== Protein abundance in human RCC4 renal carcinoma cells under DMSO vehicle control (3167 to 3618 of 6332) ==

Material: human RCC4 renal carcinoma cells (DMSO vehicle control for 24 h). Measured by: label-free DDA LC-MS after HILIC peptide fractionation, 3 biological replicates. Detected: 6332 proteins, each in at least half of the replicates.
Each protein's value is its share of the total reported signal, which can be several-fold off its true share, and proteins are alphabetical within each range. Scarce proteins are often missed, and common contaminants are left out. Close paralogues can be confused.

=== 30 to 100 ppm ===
AAR2 [Q9Y312]
ADAM10 [O14672]
ADI1 [Q9BV57]
ADNP [Q9H2P0]
AK6 [Q9Y3D8]
AKAP13 [Q12802]
ANKZF1 [Q9H8Y5]
APPBP2 [Q92624]
ARL2BP [Q9Y2Y0]
ATP6AP1 [Q15904]
BAG5 [Q9UL15]
C6orf120 [Q7Z4R8]
CASP6 [P55212]
CCNK [O75909]
CDK5RAP2 [Q96SN8]
CHID1 [Q9BWS9]
CNOT1 [A5YKK6]
CNPY3 [Q9BT09]
CNRIP1 [Q96F85]
COMMD8 [Q9NX08]
CPNE2 [Q96FN4]
CSK [P41240]
CSTF3 [Q12996]
CTTNBP2NL [Q9P2B4]
CUX1 [P39880]
CYP27A1 [Q02318]
DDAH2 [O95865]
DHX57 [Q6P158]
DNMT1 [P26358]
EIF2D [P41214]
ELP1 [O95163]
EMC8 [O43402]
ENY2 [Q9NPA8]
ERCC6L [Q2NKX8]
EXOC3 [O60645]
EXOC5 [O00471]
EXOC7 [Q9UPT5]
FGD1 [P98174]
FIG4 [Q92562]
FNTB [P49356]
FRYL [O94915]
FSTL1 [Q12841]
GINS2 [Q9Y248]
GPN1 [Q9HCN4]
GTF3C5 [Q9Y5Q8]
HDAC1 [Q13547]
HMGA1 [P17096]
IFIT5 [Q13325]
IRAK1 [P51617]
KANK2 [Q63ZY3]
KDM2A [Q9Y2K7]
KDSR [Q06136]
LLGL1 [Q15334]
LRRC20 [Q8TCA0]
LYN [P07948]
MANBAL [Q9NQG1]
MAPK13 [O15264]
MCM3AP [O60318]
MECR [Q9BV79]
Mgu [P10746]
MRPL13 [Q9BYD1]
MRPL24 [Q96A35]
MRPL9 [Q9BYD2]
MRPS11 [P82912]
NDUFB3 [O43676]
NDUFS6 [O75380]
NEK7 [Q8TDX7]
NFKB2 [Q00653]
NUBP1 [P53384]
OCIAD1 [Q9NX40]
OGFRL1 [Q5TC84]
PDHX [O00330]
PHAX [Q9H814]
PHKG2 [P15735]
PI4KA [P42356]
PIGU [Q9H490]
PIK3C3 [Q8NEB9]
POFUT2 [Q9Y2G5]
POLR2D [O15514]
POM121 [Q96HA1]
PORCN [Q9H237]
PPAT [Q06203]
PPFIA1 [Q13136]
PPM1A [P35813]
PPP3R1 [P63098]
PRKACB [P22694]
PRXL2A [Q9BRX8]
REEP3 [Q6NUK4]
RFC4 [P35249]
RFC5 [P40937]
RGS10 [O43665]
RNF126 [Q9BV68]
RTCA [O00442]
RUFY1 [Q96T51]
RUSF1 [Q96GQ5]
SCAF8 [Q9UPN6]
SLC39A7 [Q92504]
SMARCB1 [Q12824]
SMCHD1 [A6NHR9]
SMPD4 [Q9NXE4]
SPRYD4 [Q8WW59]
SRGAP2 [O75044]
SRSF5 [Q13243]
STAT6 [P42226]
STK4 [Q13043]
STXBP3 [O00186]
SYNJ2BP [P57105]
TFCP2 [Q12800]
TGS1 [Q96RS0]
TRIM21 [P19474]
TRIM5 [Q9C035]
UAP1L1 [Q3KQV9]
UXT [Q9UBK9]
VKORC1L1 [Q8N0U8]
VPS45 [Q9NRW7]
VPS53 [Q5VIR6]
VTI1B [Q9UEU0]
WASH3P/WASH2P [C4AMC7]
WDR77 [Q9BQA1]
XPC [Q01831]
ZC3H14 [Q6PJT7]
ZCCHC4 [Q9H5U6]
ZCCHC8 [Q6NZY4]

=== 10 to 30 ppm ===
AAAS [Q9NRG9]
ABR [Q12979]
ABRAXAS2 [Q15018]
ACADS [P16219]
ACSF2 [Q96CM8]
ADD3 [Q9UEY8]
AKAP11 [Q9UKA4]
AKR1C3 [P42330]
ALG2 [Q9H553]
ALPK2 [Q86TB3]
AMIGO2 [Q86SJ2]
ANAPC7 [Q9UJX3]
ANKFY1 [Q9P2R3]
ANKHD1 [Q8IWZ3]
AP1S1 [P61966]
APOO [Q9BUR5]
ARFGAP2 [Q8N6H7]
ARFGEF3 [Q5TH69]
ARHGAP18 [Q8N392]
ARHGEF18 [Q6ZSZ5]
ARHGEF7 [Q14155]
ARID2 [Q68CP9]
ARK2N [Q96B23]
ASAP1 [Q9ULH1]
ASF1A [Q9Y294]
ASPSCR1 [Q9BZE9]
ATP2C1 [P98194]
BCAR3 [O75815]
BCL7A [Q4VC05]
BCR [P11274]
BICD1 [Q96G01]
BLOC1S2 [Q6QNY1]
BNIP1 [Q12981]
BOD1 [Q96IK1]
BORCS7 [Q96B45]
BPTF [Q12830]
BRD4 [O60885]
BRI3 [O95415]
C11orf98 [E9PRG8]
C19orf53 [Q9UNZ5]
C1orf52 [Q8N6N3]
CABIN1 [Q9Y6J0]
CAMSAP2 [Q08AD1]
CARD19 [Q96LW7]
CC2D1A [Q6P1N0]
CCDC12 [Q8WUD4]
CCDC88A [Q3V6T2]
CD46 [P15529]
CDC27 [P30260]
CDC34 [P49427]
CDKN1B [P46527]
CDS2 [O95674]
CEP41 [Q9BYV8]
CETN2 [P41208]
CFAP410 [O43822]
CFDP1 [Q9UEE9]
CHLSN [Q9BRJ6]
CHMP5 [Q9NZZ3]
CLIC6 [Q96NY7]
CLPX [O76031]
CNOT2 [Q9NZN8]
COA7 [Q96BR5]
COPS7B [Q9H9Q2]
CREB1 [P16220]
CRIM1 [Q9NZV1]
CRYZL1 [O95825]
CUL5 [Q93034]
DAB2 [P98082]
DAPK3 [O43293]
DCPS [Q96C86]
DDB2 [Q92466]
DENND4C [Q5VZ89]
DHX16 [O60231]
DIDO1 [Q9BTC0]
DMD [P11532]
DNAJB12 [Q9NXW2]
DNAJB2 [P25686]
DOCK9 [Q9BZ29]
DOHH [Q9BU89]
DR1 [Q01658]
DRAP1 [Q14919]
DTX3L [Q8TDB6]
DYNC1I1 [O14576]
DYNLL2 [Q96FJ2]
ECHDC3 [Q96DC8]
ECPAS [Q5VYK3]
EEPD1 [Q7L9B9]
EFL1 [Q7Z2Z2]
EIF2AK4 [Q9P2K8]
ELL2 [O00472]
ELMO2 [Q96JJ3]
EPB41L1 [Q9H4G0]
EXOC8 [Q8IYI6]
EXOSC4 [Q9NPD3]
EXOSC8 [Q96B26]
FADS2 [O95864]
FAHD2A/FAHD2B [Q96GK7]
FAM120B [Q96EK7]
FANCA [O15360]
FAS [P25445]
FKBP14 [Q9NWM8]
FNBP1L [Q5T0N5]
FNDC3B [Q53EP0]
FOLR1 [P15328]
FOXP1 [Q9H334]
FOXRED1 [Q96CU9]
GAPVD1 [Q14C86]
GARRE1 [O15063]
GCDH [Q92947]
GEMIN4 [P57678]
GINS1 [Q14691]
GINS3 [Q9BRX5]
GLIPR1 [P48060]
GNAI1 [P63096]
GNAQ [P50148]
GOLPH3 [Q9H4A6]
GOLPH3L [Q9H4A5]
GOPC [Q9HD26]
GPAA1 [O43292]
GSK3B [P49841]
GTF2E1 [P29083]
GUSB [P08236]
HARS2 [P49590]
HECTD4 [Q9Y4D8]
HEXIM1 [O94992]
HIBCH [Q6NVY1]
HLTF [Q14527]
HMG20B [Q9P0W2]
HMMR [O75330]
HNF1B [P35680]
HPS5 [Q9UPZ3]
HSPBP1 [Q9NZL4]
HTATIP2 [Q9BUP3]
HTATSF1 [O43719]
IBA57 [Q5T440]
ITGA6 [P23229]
JMJD1C [Q15652]
KCT2 [Q8NC54]
KIAA1671 [Q9BY89]
KIF2A [O00139]
KNOP1 [Q1ED39]
LEMD3 [Q9Y2U8]
LOX [P28300]
LPXN [O60711]
LRRC58 [Q96CX6]
LRRC7 [Q96NW7]
LRWD1 [Q9UFC0]
LTN1 [O94822]
LYRM4 [Q9HD34]
MAP2K3 [P46734]
MARCHF5 [Q9NX47]
MCAT [Q8IVS2]
MEPCE [Q7L2J0]
MET [P08581]
METTL13 [Q8N6R0]
MFGE8 [Q08431]
MGAT1 [P26572]
MLKL [Q8NB16]
MMAA [Q8IVH4]
MMAB [Q96EY8]
MON2 [Q7Z3U7]
MRPL28 [Q13084]
MRPL40 [Q9NQ50]
MRPL41 [Q8IXM3]
MRPL42 [Q9Y6G3]
MRPL43 [Q8N983]
MRPL47 [Q9HD33]
MRTFB [Q9ULH7]
MTR [Q99707]
MTSS2 [Q765P7]
NABP2 [Q9BQ15]
NACC1 [Q96RE7]
NAGA [P17050]
NCAPD2 [Q15021]
NCS1 [P62166]
NDUFA12 [Q9UI09]
NDUFA6 [P56556]
NDUFS7 [O75251]
NELFB [Q8WX92]
NFKBIB [Q15653]
NFU1 [Q9UMS0]
NGDN [Q8NEJ9]
NHEJ1 [Q9H9Q4]
NIPBL [Q6KC79]
NMI [Q13287]
NOC4L [Q9BVI4]
NSMCE3 [Q96MG7]
NUDT3 [O95989]
OSBPL10 [Q9BXB5]
OSGEP [Q9NPF4]
PALS2 [Q9NZW5]
PCCB [P05166]
PDE4DIP [Q5VU43]
PDZD11 [Q5EBL8]
PEX3 [P56589]
PFKFB3 [Q16875]
PHF3 [Q92576]
PIH1D1 [Q9NWS0]
PIR [O00625]
PITPNA [Q00169]
PKP2 [Q99959]
PKP4 [Q99569]
PLA2G15 [Q8NCC3]
PNPLA6 [Q8IY17]
POGZ [Q7Z3K3]
POLA2 [Q14181]
POLD1 [P28340]
PPIL4 [Q8WUA2]
PPP4C [P60510]
PPP6R3 [Q5H9R7]
PRKAA2 [P54646]
PRKACA [P17612]
PRKAG1 [P54619]
PRKCZ [Q05513]
PRPF38B [Q5VTL8]
PRXL2B [Q8TBF2]
PSMG3 [Q9BT73]
PTCD3 [Q96EY7]
PTK2 [Q05397]
PTPA [Q15257]
PTTG1IP [P53801]
QTRT2 [Q9H974]
RAB4A [P20338]
RAB8B [Q92930]
RAD23A [P54725]
RBL1 [P28749]
RBM27 [Q9P2N5]
RBM47 [A0AV96]
RBM6 [P78332]
RBMS3 [Q6XE24]
RBMXL1 [Q96E39]
RDH14 [Q9HBH5]
RECQL5 [O94762]
RELA [Q04206]
RELL1 [Q8IUW5]
REPS1 [Q96D71]
RETSAT [Q6NUM9]
RFC1 [P35251]
RFC3 [P40938]
RIOX1 [Q9H6W3]
RIPOR1 [Q6ZS17]
RNF114 [Q9Y508]
RNF185 [Q96GF1]
RNF40 [O75150]
RNMT [O43148]
RPIA [P49247]
RSBN1 [Q5VWQ0]
RTF1 [Q92541]
SACM1L [Q9NTJ5]
SARS2 [Q9NP81]
SCAF1 [Q9H7N4]
SCAF4 [O95104]
SCPEP1 [Q9HB40]
SCYL2 [Q6P3W7]
SEC24A [O95486]
SEC24B [O95487]
SEPTIN6 [Q14141]
SETD3 [Q86TU7]
SETX [Q7Z333]
SHCBP1 [Q8NEM2]
SHOC2 [Q9UQ13]
SIRT2 [Q8IXJ6]
SKIC2 [Q15477]
SKIC3 [Q6PGP7]
SLC25A4 [P12235]
SLC35F6 [Q8N357]
SLC39A14 [Q15043]
SLFN11 [Q7Z7L1]
SLU7 [O95391]
SMAD4 [Q13485]
SMARCD1 [Q96GM5]
SMNDC1 [O75940]
SNX17 [Q15036]
SPATS2 [Q86XZ4]
SPECC1L [Q69YQ0]
SRGAP1 [Q7Z6B7]
STXBP1 [P61764]
SUMO3 [P55854]
SYTL2 [Q9HCH5]
TAF10 [Q12962]
TCEAL4 [Q96EI5]
TCF20 [Q9UGU0]
TELO2 [Q9Y4R8]
THOC2 [Q8NI27]
THYN1 [Q9P016]
TIMM29 [Q9BSF4]
TIMMDC1 [Q9NPL8]
TMED4 [Q7Z7H5]
TMED5 [Q9Y3A6]
TMEM192 [Q8IY95]
TNFRSF12A [Q9NP84]
TNS3 [Q68CZ2]
TOM1L2 [Q6ZVM7]
TOR1A [O14656]
TRIM32 [Q13049]
TRMT1 [Q9NXH9]
TRMT10C [Q7L0Y3]
TRMT6 [Q9UJA5]
TUT4 [Q5TAX3]
TUT7 [Q5VYS8]
TXLNG [Q9NUQ3]
UBE2A [P49459]
UCK2 [Q9BZX2]
UHRF1 [Q96T88]
UQCRB [P14927]
URGCP [Q8TCY9]
USP15 [Q9Y4E8]
USP24 [Q9UPU5]
UTP25 [Q68CQ4]
VAV2 [P52735]
VMA21 [Q3ZAQ7]
VPS11 [Q9H270]
VPS13C [Q709C8]
VPS25 [Q9BRG1]
VRK1 [Q99986]
WDR55 [Q9H6Y2]
WDR82 [Q6UXN9]
WIPF2 [Q8TF74]
XPO7 [Q9UIA9]
ZBTB11 [O95625]
ZBTB38 [Q8NAP3]
ZBTB8OS [Q8IWT0]
ZC3H7B [Q9UGR2]
ZGPAT [Q8N5A5]
ZMYM2 [Q9UBW7]
ZNF622 [Q969S3]
ZNF638 [Q14966]
ZNRD2 [O60232]
ZRANB2 [O95218]